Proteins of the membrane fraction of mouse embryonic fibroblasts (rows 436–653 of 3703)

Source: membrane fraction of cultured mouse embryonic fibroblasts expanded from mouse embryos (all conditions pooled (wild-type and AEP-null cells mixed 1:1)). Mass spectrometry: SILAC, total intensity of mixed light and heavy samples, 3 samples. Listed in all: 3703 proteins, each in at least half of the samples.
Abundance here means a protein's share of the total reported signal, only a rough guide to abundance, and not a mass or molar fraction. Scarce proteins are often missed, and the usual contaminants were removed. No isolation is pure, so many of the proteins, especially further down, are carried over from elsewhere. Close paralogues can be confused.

| Rank | Symbol | Abundance (%) |
| --- | --- | --- |
| 436 | Psmd3 | 0.036 |
| 437 | Cavin2 | 0.036 |
| 438 | Xpo1 | 0.036 |
| 439 | Psmc2 | 0.036 |
| 440 | Psmc1 | 0.035 |
| 441 | Prdx5 | 0.035 |
| 442 | Hspe1 | 0.035 |
| 443 | Sec63 | 0.035 |
| 444 | Prdx6 | 0.035 |
| 445 | Eif2s2 | 0.035 |
| 446 | Actr1a | 0.035 |
| 447 | Akr1a1 | 0.035 |
| 448 | Ipo7 | 0.035 |
| 449 | Hsd17b10 | 0.034 |
| 450 | Dnm2 | 0.034 |
| 451 | Plod1 | 0.034 |
| 452 | Igf2bp3 | 0.034 |
| 453 | Cyb5b | 0.034 |
| 454 | Arpc1b | 0.034 |
| 455 | Rpl17 | 0.034 |
| 456 | Ppic | 0.034 |
| 457 | Caprin1 | 0.034 |
| 458 | Vapa | 0.034 |
| 459 | Rpl19 | 0.034 |
| 460 | Glg1 | 0.034 |
| 461 | Eif3e | 0.034 |
| 462 | Farp1 | 0.034 |
| 463 | Myh11 | 0.033 |
| 464 | Kif5b | 0.033 |
| 465 | Nucb1 | 0.033 |
| 466 | Trim28 | 0.033 |
| 467 | Tuba1b | 0.033 |
| 468 | Hsd17b12 | 0.033 |
| 469 | C1qbp | 0.033 |
| 470 | Hmox1 | 0.033 |
| 471 | Ptbp1 | 0.033 |
| 472 | Slc2a8 | 0.033 |
| 473 | Sar1a | 0.033 |
| 474 | Acad9 | 0.032 |
| 475 | Cdh2 | 0.032 |
| 476 | Clic4 | 0.032 |
| 477 | Sacm1l | 0.032 |
| 478 | Sfxn3 | 0.032 |
| 479 | Rpl26 | 0.032 |
| 480 | Eif3i | 0.032 |
| 481 | Suclg1 | 0.032 |
| 482 | Ap2m1 | 0.032 |
| 483 | Ahcy | 0.032 |
| 484 | Hspg2 | 0.032 |
| 485 | Rtcb | 0.031 |
| 486 | Rps10 | 0.031 |
| 487 | Usp5 | 0.031 |
| 488 | Rock2 | 0.031 |
| 489 | Asah1 | 0.031 |
| 490 | Sdhb | 0.031 |
| 491 | Dctn1 | 0.031 |
| 492 | Slc25a12 | 0.031 |
| 493 | Rpl24 | 0.031 |
| 494 | Rpl18a | 0.031 |
| 495 | Eif5b | 0.031 |
| 496 | Rps12 | 0.031 |
| 497 | Rpl27 | 0.031 |
| 498 | Ckb | 0.031 |
| 499 | Itpr3 | 0.031 |
| 500 | Rpl22 | 0.031 |
| 501 | Rps25 | 0.031 |
| 502 | Tnks1bp1 | 0.031 |
| 503 | Rpl9 | 0.03 |
| 504 | Ass1 | 0.03 |
| 505 | Scfd1 | 0.03 |
| 506 | S100a10 | 0.03 |
| 507 | Rps20 | 0.03 |
| 508 | Rpl31 | 0.03 |
| 509 | Emd | 0.03 |
| 510 | Acads | 0.03 |
| 511 | Cyb5r1 | 0.03 |
| 512 | Pdia5 | 0.03 |
| 513 | Strap | 0.029 |
| 514 | Mlec | 0.029 |
| 515 | Abcc1 | 0.029 |
| 516 | Reep5 | 0.029 |
| 517 | Trip11 | 0.029 |
| 518 | Fat1 | 0.029 |
| 519 | Colgalt1 | 0.029 |
| 520 | Hk2 | 0.029 |
| 521 | Capg | 0.029 |
| 522 | Lasp1 | 0.029 |
| 523 | Psmd6 | 0.029 |
| 524 | Ptgis | 0.029 |
| 525 | Ssb | 0.029 |
| 526 | Psmc6 | 0.029 |
| 527 | Capza1 | 0.028 |
| 528 | Tars1 | 0.028 |
| 529 | Pcna | 0.028 |
| 530 | Emc1 | 0.028 |
| 531 | Upf1 | 0.028 |
| 532 | Set | 0.028 |
| 533 | Ctsa | 0.028 |
| 534 | Psma6 | 0.028 |
| 535 | Cmtr2 | 0.028 |
| 536 | Surf4 | 0.028 |
| 537 | Col5a2 | 0.028 |
| 538 | Aifm1 | 0.028 |
| 539 | Psmd12 | 0.028 |
| 540 | Adpgk | 0.028 |
| 541 | Rab10 | 0.028 |
| 542 | Rpl21 | 0.028 |
| 543 | Hnrnpab | 0.028 |
| 544 | Nqo1 | 0.028 |
| 545 | Lrpap1 | 0.028 |
| 546 | Psat1 | 0.028 |
| 547 | Csde1 | 0.028 |
| 548 | Thy1 | 0.028 |
| 549 | Psmc4 | 0.027 |
| 550 | Eif3f | 0.027 |
| 551 | Eea1 | 0.027 |
| 552 | Capns1 | 0.027 |
| 553 | Ilk | 0.027 |
| 554 | Ap2a1 | 0.027 |
| 555 | Myl12a | 0.027 |
| 556 | Fbn1 | 0.027 |
| 557 | Tomm70 | 0.027 |
| 558 | Rab1b | 0.027 |
| 559 | Psmc5 | 0.027 |
| 560 | Cdc42 | 0.026 |
| 561 | Gna11 | 0.026 |
| 562 | Psmc3 | 0.026 |
| 563 | Uba2 | 0.026 |
| 564 | Asns | 0.026 |
| 565 | Tnpo1 | 0.026 |
| 566 | Rnh1 | 0.026 |
| 567 | Tm9sf2 | 0.026 |
| 568 | Eif3h | 0.026 |
| 569 | Arpc2 | 0.026 |
| 570 | Rhoc | 0.026 |
| 571 | Vdac3 | 0.025 |
| 572 | Myh14 | 0.025 |
| 573 | Sars1 | 0.025 |
| 574 | Pdlim7 | 0.025 |
| 575 | Qars1 | 0.025 |
| 576 | H6pd | 0.025 |
| 577 | Ndufv1 | 0.025 |
| 578 | Cyb5a | 0.025 |
| 579 | Tmed7 | 0.025 |
| 580 | Cpt2 | 0.025 |
| 581 | Epha2 | 0.025 |
| 582 | Dnpep | 0.025 |
| 583 | Cyc1 | 0.025 |
| 584 | Sfn | 0.025 |
| 585 | Gaa | 0.024 |
| 586 | Pebp1 | 0.024 |
| 587 | Acot7 | 0.024 |
| 588 | Rps23 | 0.024 |
| 589 | Vapb | 0.024 |
| 590 | Atp6v1a | 0.024 |
| 591 | Dnajb11 | 0.024 |
| 592 | Dnajc10 | 0.024 |
| 593 | Rsu1 | 0.024 |
| 594 | Sec13 | 0.024 |
| 595 | Lnpep | 0.024 |
| 596 | Naca | 0.024 |
| 597 | Ogdhl | 0.024 |
| 598 | Ctps1 | 0.024 |
| 599 | Me2 | 0.024 |
| 600 | Pfas | 0.024 |
| 601 | Fhl2 | 0.024 |
| 602 | Vamp3 | 0.024 |
| 603 | Dync1i2 | 0.023 |
| 604 | Jup | 0.023 |
| 605 | Usp9x | 0.023 |
| 606 | Aldh4a1 | 0.023 |
| 607 | Acot2 | 0.023 |
| 608 | Impdh2 | 0.023 |
| 609 | Cox6c | 0.023 |
| 610 | Asph | 0.023 |
| 611 | Rpl27a | 0.023 |
| 612 | Gstp1/Gstp2 | 0.023 |
| 613 | Psmb1 | 0.023 |
| 614 | Lox | 0.023 |
| 615 | Psma5 | 0.023 |
| 616 | Clptm1 | 0.023 |
| 617 | Pmpca | 0.023 |
| 618 | Gnas | 0.023 |
| 619 | Bzw1 | 0.023 |
| 620 | Usp14 | 0.023 |
| 621 | Septin2 | 0.022 |
| 622 | Mapk1 | 0.022 |
| 623 | Tm9sf3 | 0.022 |
| 624 | Igf2bp1 | 0.022 |
| 625 | Rpl35 | 0.022 |
| 626 | Dnajc13 | 0.022 |
| 627 | Ndufa10 | 0.022 |
| 628 | Cope | 0.022 |
| 629 | Pygb | 0.022 |
| 630 | Abce1 | 0.022 |
| 631 | Samhd1 | 0.022 |
| 632 | Ikbip | 0.022 |
| 633 | Gorasp2 | 0.021 |
| 634 | Cd81 | 0.021 |
| 635 | Kpna4 | 0.021 |
| 636 | Rras | 0.021 |
| 637 | Ddx6 | 0.021 |
| 638 | Zmpste24 | 0.021 |
| 639 | Psmd13 | 0.021 |
| 640 | Anp32a | 0.021 |
| 641 | Psma2 | 0.021 |
| 642 | Rpl28 | 0.021 |
| 643 | Agps | 0.021 |
| 644 | Glipr2 | 0.021 |
| 645 | Impact | 0.021 |
| 646 | Ptma | 0.021 |
| 647 | Arf4 | 0.021 |
| 648 | Rdx | 0.021 |
| 649 | Etf1 | 0.021 |
| 650 | Gspt1/Gspt2 | 0.02 |
| 651 | Pdxdc1 | 0.02 |
| 652 | P3h3 | 0.02 |
| 653 | Ap1b1 | 0.02 |